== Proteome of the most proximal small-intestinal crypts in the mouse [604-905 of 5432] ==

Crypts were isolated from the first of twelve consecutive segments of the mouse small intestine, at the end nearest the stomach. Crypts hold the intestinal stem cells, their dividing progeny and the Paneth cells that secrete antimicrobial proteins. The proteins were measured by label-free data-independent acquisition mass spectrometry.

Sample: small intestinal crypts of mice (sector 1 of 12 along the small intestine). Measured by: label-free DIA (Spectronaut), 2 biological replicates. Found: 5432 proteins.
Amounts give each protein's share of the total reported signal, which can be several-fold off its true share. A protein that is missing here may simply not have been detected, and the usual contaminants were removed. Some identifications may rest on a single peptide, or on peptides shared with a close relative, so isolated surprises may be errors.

- Actr2 Actin-related protein 2	0.027%
- Cct7 T-complex protein 1 subunit eta	0.027%
- Ndufb1 NADH dehydrogenase [ubiquinone] 1 beta subcomplex subunit 1	0.027%
- Ctnnd1 Catenin delta-1	0.027%
- Pccb Propionyl-CoA carboxylase beta chain, mitochondrial	0.027%
- Prpf19 Pre-mRNA-processing factor 19	0.027%
- Ndufa7 NADH dehydrogenase [ubiquinone] 1 alpha subcomplex subunit 7	0.027%
- Hnrnpdl Heterogeneous nuclear ribonucleoprotein D-like	0.027%
- Lmna Prelamin-A/C	0.027%
- H2ac21 Histone H2A type 2-B	0.027%
- Psmb1 Proteasome subunit beta type-1	0.027%
- Nars1 Asparagine--tRNA ligase, cytoplasmic	0.027%
- Jup Junction plakoglobin	0.027%
- Acadl Long-chain specific acyl-CoA dehydrogenase, mitochondrial	0.027%
- Gpx1 Glutathione peroxidase 1	0.026%
- Npm3 Nucleoplasmin-3	0.026%
- Twf1 Twinfilin-1	0.026%
- Eif3b Eukaryotic translation initiation factor 3 subunit B	0.026%
- Endog Endonuclease G, mitochondrial	0.026%
- Npc2 NPC intracellular cholesterol transporter 2	0.026%
- Vim Vimentin	0.026%
- Nasp Nuclear autoantigenic sperm protein	0.026%
- Sar1b Small COPII coat GTPase SAR1B	0.026%
- Marcks Myristoylated alanine-rich C-kinase substrate	0.026%
- Acaa1a 3-ketoacyl-CoA thiolase A, peroxisomal	0.026%
- Eif6 Eukaryotic translation initiation factor 6	0.026%
- Atp5mk ATP synthase F(0) complex subunit k, mitochondrial	0.026%
- Rbbp7 Histone-binding protein RBBP7	0.026%
- Copb2 Coatomer subunit beta'	0.026%
- Pabpn1 Polyadenylate-binding protein 2	0.026%
- Ndufa9 NADH dehydrogenase [ubiquinone] 1 alpha subcomplex subunit 9, mitochondrial	0.025%
- Rpl28 Large ribosomal subunit protein eL28	0.025%
- Cox17 Cytochrome c oxidase copper chaperone	0.025%
- Prdx5 Peroxiredoxin-5, mitochondrial	0.025%
- Rnpep Aminopeptidase B	0.025%
- Adh5 Alcohol dehydrogenase class-3	0.025%
- Tuba1c Tubulin alpha-1C chain	0.025%
- Loxl3 Lysyl oxidase homolog 3	0.025%
- Maob Amine oxidase [flavin-containing] B	0.025%
- Srrm2 Serine/arginine repetitive matrix protein 2	0.025%
- Pmm2 Phosphomannomutase 2	0.025%
- Atp5if1 ATPase inhibitor, mitochondrial	0.025%
- Cyp3a11 Cytochrome P450 3A11	0.025%
- Ywhah 14-3-3 protein eta	0.025%
- Lrrfip2 Leucine-rich repeat flightless-interacting protein 2	0.025%
- Rpl23a Large ribosomal subunit protein uL23	0.025%
- Polrmt DNA-directed RNA polymerase, mitochondrial	0.025%
- Tomm70 Mitochondrial import receptor subunit TOM70	0.025%
- U2surp U2 snRNP-associated SURP motif-containing protein	0.025%
- Mal2 Protein MAL2	0.024%
- Txnl1 Thioredoxin-like protein 1	0.024%
- Kars1 Lysine--tRNA ligase	0.024%
- Ostc Oligosaccharyltransferase complex subunit OSTC	0.024%
- Ilf2 Interleukin enhancer-binding factor 2	0.024%
- Mogs Mannosyl-oligosaccharide glucosidase	0.024%
- Eif3a Eukaryotic translation initiation factor 3 subunit A	0.024%
- Ndufa6 NADH dehydrogenase [ubiquinone] 1 alpha subcomplex subunit 6	0.024%
- Ahsa1 Activator of 90 kDa heat shock protein ATPase homolog 1	0.024%
- Pdcd4 Programmed cell death protein 4	0.024%
- Tmsb10 Thymosin beta-10	0.024%
- Gstm3 Glutathione S-transferase Mu 3	0.024%
- Txndc12 Thioredoxin domain-containing protein 12	0.024%
- Rps15 Small ribosomal subunit protein uS19	0.024%
- Cdx1 Homeobox protein CDX-1	0.024%
- Pdxdc1 Pyridoxal-dependent decarboxylase domain-containing protein 1	0.024%
- Hsph1 Heat shock protein 105 kDa	0.024%
- Myl1/Myl3 Myosin light chain 1/3, skeletal muscle isoform	0.024%
- Prdx4 Peroxiredoxin-4	0.024%
- Rbm14 RNA-binding protein 14	0.024%
- Kmt2d Histone-lysine N-methyltransferase 2D	0.024%
- Psma5 Proteasome subunit alpha type-5	0.024%
- Lrrc59 Leucine-rich repeat-containing protein 59	0.024%
- Ifi30 Gamma-interferon-inducible lysosomal thiol reductase	0.024%
- Atp5mg ATP synthase F(0) complex subunit g, mitochondrial	0.024%
- Pck2 Phosphoenolpyruvate carboxykinase [GTP], mitochondrial	0.024%
- Sars1 Serine--tRNA ligase, cytoplasmic	0.024%
- Mybbp1a Myb-binding protein 1A	0.024%
- Mapk1 Mitogen-activated protein kinase 1	0.024%
- Hexim1 Protein HEXIM1	0.023%
- Jchain Immunoglobulin J chain	0.023%
- Psmb4 Proteasome subunit beta type-4	0.023%
- Cse1l Exportin-2	0.023%
- Anp32b Acidic leucine-rich nuclear phosphoprotein 32 family member B	0.023%
- Hnrnpa0 Heterogeneous nuclear ribonucleoprotein A0	0.023%
- Mcm4 DNA replication licensing factor MCM4	0.023%
- Dnajb9 DnaJ homolog subfamily B member 9	0.023%, found in 1 of 2
- Sub1 Activated RNA polymerase II transcriptional coactivator p15	0.023%
- Ttc22 Tetratricopeptide repeat protein 22	0.023%
- Ndufb2 NADH dehydrogenase [ubiquinone] 1 beta subcomplex subunit 2, mitochondrial	0.023%
- Tango2 Transport and Golgi organization 2 homolog	0.023%
- Lman2 Vesicular integral-membrane protein VIP36	0.023%
- Eif3f Eukaryotic translation initiation factor 3 subunit F	0.023%
- Rbm39 RNA-binding protein 39	0.023%
- Ndufb3 NADH dehydrogenase [ubiquinone] 1 beta subcomplex subunit 3	0.023%
- Slc25a10 Mitochondrial dicarboxylate carrier	0.023%
- Letm1 Mitochondrial proton/calcium exchanger protein	0.023%
- Lactb Serine beta-lactamase-like protein LACTB, mitochondrial	0.023%
- Ndufa10 NADH dehydrogenase [ubiquinone] 1 alpha subcomplex subunit 10, mitochondrial	0.023%
- Copz1 Coatomer subunit zeta-1	0.023%
- Kif5b Kinesin-1 heavy chain	0.023%
- Arf4 ADP-ribosylation factor 4	0.023%
- Wars1 Tryptophan--tRNA ligase, cytoplasmic	0.023%
- Caprin1 Caprin-1	0.023%
- Dnaja2 DnaJ homolog subfamily A member 2	0.023%
- Misp Mitotic interactor and substrate of PLK1	0.023%
- Ssb Lupus La protein homolog	0.023%
- Crocc Rootletin	0.023%
- Rab6a Ras-related protein Rab-6A	0.022%
- Gna11 Guanine nucleotide-binding protein subunit alpha-11	0.022%
- Gzma Granzyme A	0.022%
- Flnb Filamin-B	0.022%
- Thrap3 Thyroid hormone receptor-associated protein 3	0.022%
- Cnpy2 Protein canopy homolog 2	0.022%
- Ppp1ca Serine/threonine-protein phosphatase PP1-alpha catalytic subunit	0.022%
- Ewsr1 RNA-binding protein EWS	0.022%
- Ndufb7 NADH dehydrogenase [ubiquinone] 1 beta subcomplex subunit 7	0.022%
- Timm9 Mitochondrial import inner membrane translocase subunit Tim9	0.022%
- Tomm40 Mitochondrial import receptor subunit TOM40 homolog	0.022%
- U2af1 Splicing factor U2AF 35 kDa subunit	0.022%
- Pex5 Peroxisomal targeting signal 1 receptor	0.022%
- Usp5 Ubiquitin carboxyl-terminal hydrolase 5	0.022%
- Rps29 Small ribosomal subunit protein uS14	0.022%
- Cept1 Choline/ethanolaminephosphotransferase 1	0.022%
- Mlec Malectin	0.022%
- Cand1 Cullin-associated NEDD8-dissociated protein 1	0.022%
- Top1 DNA topoisomerase 1	0.022%
- Arpc1b Actin-related protein 2/3 complex subunit 1B	0.022%
- Ebp 3-beta-hydroxysteroid-Delta(8),Delta(7)-isomerase	0.022%
- Ruvbl1 RuvB-like 1	0.022%
- Cwc27 Spliceosome-associated protein CWC27 homolog	0.022%
- Acads Short-chain specific acyl-CoA dehydrogenase, mitochondrial	0.022%
- Gda Guanine deaminase	0.022%
- Cth Cystathionine gamma-lyase	0.022%
- Pycr3 Pyrroline-5-carboxylate reductase 3	0.022%
- Psmc2 26S proteasome regulatory subunit 7	0.022%
- Rab18 Ras-related protein Rab-18	0.022%
- Gpi Glucose-6-phosphate isomerase	0.021%
- Apoo MICOS complex subunit Mic26	0.021%
- Galm Galactose mutarotase	0.021%
- Ptk2 Focal adhesion kinase 1	0.021%
- Hdgf Hepatoma-derived growth factor	0.021%
- Nt5c 5'(3')-deoxyribonucleotidase, cytosolic type	0.021%
- Cluh Clustered mitochondria protein homolog	0.021%
- Anxa11 Annexin A11	0.021%
- Gpx2 Glutathione peroxidase 2	0.021%
- Rnh1 Ribonuclease inhibitor	0.021%
- Manf Mesencephalic astrocyte-derived neurotrophic factor	0.021%
- Eif4a3 Eukaryotic initiation factor 4A-III	0.021%
- Ndufs5 NADH dehydrogenase [ubiquinone] iron-sulfur protein 5	0.021%
- Ints7 Integrator complex subunit 7	0.021%
- Eci1 Enoyl-CoA delta isomerase 1, mitochondrial	0.021%
- Tpt1 Translationally-controlled tumor protein	0.021%
- Impdh2 Inosine-5'-monophosphate dehydrogenase 2	0.021%
- Ndufs4 NADH dehydrogenase [ubiquinone] iron-sulfur protein 4, mitochondrial	0.021%
- Hadhb Trifunctional enzyme subunit beta, mitochondrial	0.021%
- Cpt2 Carnitine O-palmitoyltransferase 2, mitochondrial	0.021%
- Akr1c13 Aldo-keto reductase family 1 member C13	0.021%
- Serpinb6 Serpin B6	0.021%
- Ywhaq 14-3-3 protein theta	0.021%
- Mcm3 DNA replication licensing factor MCM3	0.021%
- Erp29 Endoplasmic reticulum resident protein 29	0.021%
- Lman1 Protein ERGIC-53	0.021%
- Hprt1 Hypoxanthine-guanine phosphoribosyltransferase	0.021%
- Txnrd1 Thioredoxin reductase 1, cytoplasmic	0.021%
- Lsm8 U6 snRNA-associated Sm-like protein LSm8	0.02%
- Atp2a2 Sarcoplasmic/endoplasmic reticulum calcium ATPase 2	0.02%
- Tm9sf3 Transmembrane 9 superfamily member 3	0.02%
- Lamp2 Lysosome-associated membrane glycoprotein 2	0.02%
- Hm13 Signal peptide peptidase	0.02%
- Etfdh Electron transfer flavoprotein-ubiquinone oxidoreductase, mitochondrial	0.02%
- Nfu1 NFU1 iron-sulfur cluster scaffold homolog, mitochondrial	0.02%
- Rpl37a Large ribosomal subunit protein eL43	0.02%
- Arpc5 Actin-related protein 2/3 complex subunit 5	0.02%
- Gng12 Guanine nucleotide-binding protein G(I)/G(S)/G(O) subunit gamma-12	0.02%
- Nop56 Nucleolar protein 56	0.02%
- Ndufs6 NADH dehydrogenase [ubiquinone] iron-sulfur protein 6, mitochondrial	0.02%
- Hk2 Hexokinase-2	0.02%
- Mapk3 Mitogen-activated protein kinase 3	0.02%
- Alyref THO complex subunit 4	0.02%
- Cbx3 Chromobox protein homolog 3	0.02%
- Glrx5 Glutaredoxin-related protein 5, mitochondrial	0.02%
- Got1 Aspartate aminotransferase, cytoplasmic	0.02%
- Dynll2 Dynein light chain 2, cytoplasmic	0.02%
- Gfm1 Elongation factor G, mitochondrial	0.02%
- Rps24 Small ribosomal subunit protein eS24	0.02%
- Itga6 Integrin alpha-6	0.02%
- Celf1 CUGBP Elav-like family member 1	0.02%
- Usp14 Ubiquitin carboxyl-terminal hydrolase 14	0.02%
- Pck1 Phosphoenolpyruvate carboxykinase, cytosolic [GTP]	0.02%
- Lypla1 Acyl-protein thioesterase 1	0.02%
- Selenbp1 Methanethiol oxidase	0.02%
- Eprs1 Bifunctional glutamate/proline--tRNA ligase	0.02%
- Hdlbp Vigilin	0.02%
- Myh10 Myosin-10	0.02%
- Dhx15 ATP-dependent RNA helicase DHX15	0.02%
- Pmpcb Mitochondrial-processing peptidase subunit beta	0.019%
- Phgdh D-3-phosphoglycerate dehydrogenase	0.019%
- Sec22b Vesicle-trafficking protein SEC22b	0.019%
- Srsf4 Serine/arginine-rich splicing factor 4	0.019%
- Ccar2 Cell cycle and apoptosis regulator protein 2	0.019%
- Apeh Acylamino-acid-releasing enzyme	0.019%
- Dync1h1 Cytoplasmic dynein 1 heavy chain 1	0.019%
- Psmd11 26S proteasome non-ATPase regulatory subunit 11	0.019%
- Iars1 Isoleucine--tRNA ligase, cytoplasmic	0.019%
- Gnb2 Guanine nucleotide-binding protein G(I)/G(S)/G(T) subunit beta-2	0.019%
- Prep Prolyl endopeptidase	0.019%
- Iars2 Isoleucine--tRNA ligase, mitochondrial	0.019%
- Hectd3 E3 ubiquitin-protein ligase HECTD3	0.019%
- Sacm1l Phosphatidylinositol-3-phosphatase SAC1	0.019%
- Gsta4 Glutathione S-transferase A4	0.019%
- Me2 NAD-dependent malic enzyme, mitochondrial	0.019%
- Capzb F-actin-capping protein subunit beta	0.019%
- Surf4 Surfeit locus protein 4	0.019%
- Tmod3 Tropomodulin-3	0.019%
- Ergic1 Endoplasmic reticulum-Golgi intermediate compartment protein 1	0.019%
- Kif21b Kinesin-like protein KIF21B	0.019%
- Lad1 Ladinin-1	0.019%
- Gsr Glutathione reductase, mitochondrial	0.019%
- Acin1 Apoptotic chromatin condensation inducer in the nucleus	0.019%
- Rpl32 Large ribosomal subunit protein eL32	0.019%
- Mrps33 Small ribosomal subunit protein mS33	0.019%
- Parg Poly(ADP-ribose) glycohydrolase	0.019%
- Mcm2 DNA replication licensing factor MCM2	0.019%
- Ruvbl2 RuvB-like 2	0.019%
- Ide Insulin-degrading enzyme	0.019%
- Tars1 Threonine--tRNA ligase 1, cytoplasmic	0.019%
- Cnn3 Calponin-3	0.019%
- Cldn7 Claudin-7	0.019%
- Ctnna2 Catenin alpha-2	0.018%
- Snrnp70 U1 small nuclear ribonucleoprotein 70 kDa	0.018%
- Impa1 Inositol monophosphatase 1	0.018%
- Ndufab1 Acyl carrier protein, mitochondrial	0.018%
- Aldh5a1 Succinate-semialdehyde dehydrogenase, mitochondrial	0.018%
- Glrx Glutaredoxin-1	0.018%
- Apool MICOS complex subunit Mic27	0.018%
- Casp3 Caspase-3	0.018%
- Naxe NAD(P)H-hydrate epimerase	0.018%
- Yeats2 YEATS domain-containing protein 2	0.018%
- Atad3a ATPase family AAA domain-containing protein 3A	0.018%
- Gar1 H/ACA ribonucleoprotein complex subunit 1	0.018%
- Pgls 6-phosphogluconolactonase	0.018%
- Hars1 Histidine--tRNA ligase, cytoplasmic	0.018%
- Mylk Myosin light chain kinase, smooth muscle	0.018%
- Eif4g1 Eukaryotic translation initiation factor 4 gamma 1	0.018%
- Calu Calumenin	0.018%
- Ccl6 C-C motif chemokine 6	0.018%
- Itgb1 Integrin beta-1	0.018%
- Sec61a1 Protein transport protein Sec61 subunit alpha isoform 1	0.018%
- Efhd2 EF-hand domain-containing protein D2	0.018%
- Rala Ras-related protein Ral-A	0.018%
- Glb1l Beta-galactosidase-1-like protein	0.018%
- Snrpf Small nuclear ribonucleoprotein F	0.018%
- Adss2 Adenylosuccinate synthetase isozyme 2	0.018%
- Nomo1 BOS complex subunit NOMO1	0.018%
- Ybx1 Y-box-binding protein 1	0.018%
- Coro1b Coronin-1B	0.018%
- Mtx1 Metaxin-1	0.018%
- Rtcb RNA-splicing ligase RtcB homolog	0.018%
- Spr Sepiapterin reductase	0.018%
- Erlin2 Erlin-2	0.018%
- Ctsd Cathepsin D	0.018%
- Nsun2 RNA cytosine C(5)-methyltransferase NSUN2	0.018%
- Ndufv3 NADH dehydrogenase [ubiquinone] flavoprotein 3, mitochondrial	0.018%
- Hp1bp3 Heterochromatin protein 1-binding protein 3	0.018%
- Fasn Fatty acid synthase	0.018%
- Gatd3 Glutamine amidotransferase-like class 1 domain-containing protein 3, mitochondrial	0.018%
- Cpsf7 Cleavage and polyadenylation specificity factor subunit 7	0.017%
- Psmb2 Proteasome subunit beta type-2	0.017%
- Puf60 Poly(U)-binding-splicing factor PUF60	0.017%
- Lgals9 Galectin-9	0.017%
- Hkdc1 Hexokinase HKDC1	0.017%
- Ppp1r11 E3 ubiquitin-protein ligase PPP1R11	0.017%
- Mrpl22 Large ribosomal subunit protein uL22m	0.017%
- Rars1 Arginine--tRNA ligase, cytoplasmic	0.017%
- Snrpg Small nuclear ribonucleoprotein G	0.017%
- Atp5f1e ATP synthase F(1) complex subunit epsilon, mitochondrial	0.017%
- Snrnp200 U5 small nuclear ribonucleoprotein 200 kDa helicase	0.017%
- Ap1b1 AP-1 complex subunit beta-1	0.017%
- Tmem258 Dolichyl-diphosphooligosaccharide--protein glycosyltransferase subunit TMEM258	0.017%
- Vat1 Synaptic vesicle membrane protein VAT-1 homolog	0.017%
- St13 Hsc70-interacting protein	0.017%
- Ssrp1 FACT complex subunit SSRP1	0.017%
- Clptm1 Putative lipid scramblase CLPTM1	0.017%
- Sumo1 Small ubiquitin-related modifier 1	0.017%
- Ugt2a3 UDP-glucuronosyltransferase 2A3	0.017%
- Nup133 Nuclear pore complex protein Nup133	0.017%
- Rbm8a RNA-binding protein 8A	0.017%
- Etf1 Eukaryotic peptide chain release factor subunit 1	0.017%
- Rbm47 RNA-binding protein 47	0.017%
- Por NADPH--cytochrome P450 reductase	0.017%
- Psmc5 26S proteasome regulatory subunit 8	0.017%
- Rab10 Ras-related protein Rab-10	0.017%
- Tuba4a Tubulin alpha-4A chain	0.017%
- Pcca Propionyl-CoA carboxylase alpha chain, mitochondrial	0.017%
- Txndc17 Thioredoxin domain-containing protein 17	0.017%
- Sec31b Protein transport protein Sec31B	0.017%
- Ap2s1 AP-2 complex subunit sigma	0.017%
- Ddb1 DNA damage-binding protein 1	0.017%
- Ap1m2 AP-1 complex subunit mu-2	0.017%
- Mmut Methylmalonyl-CoA mutase, mitochondrial	0.017%
- Olfm4 Olfactomedin-4	0.017%
- Cdk2 Cyclin-dependent kinase 2	0.017%